# Proliferation-associated SNF2-like protein (hells), Danio rerio

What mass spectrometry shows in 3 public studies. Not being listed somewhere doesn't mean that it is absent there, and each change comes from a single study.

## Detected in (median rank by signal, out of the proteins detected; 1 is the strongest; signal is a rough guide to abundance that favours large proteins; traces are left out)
• sperm: rank 440 of 4700 (1 study)
• larval trunk: rank 1300 of 5700 (1 study)
• PAC2 cells: rank 4400 of 6400 (1 study)

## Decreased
• day 14 (stationary phase) vs day 8 (exponential phase) — zebrafish PAC2 embryonic cell line cultured cells — 3.5x (n=4)
• day 28 (late stationary phase) vs day 4 (early exponential phase) — zebrafish PAC2 embryonic cell line cultured cells — 8x (n=3)
• day 18 (early stationary phase) vs day 7 (mid-exponential phase) — zebrafish PAC2 embryonic cell line cultured cells — 5.2x (n=3)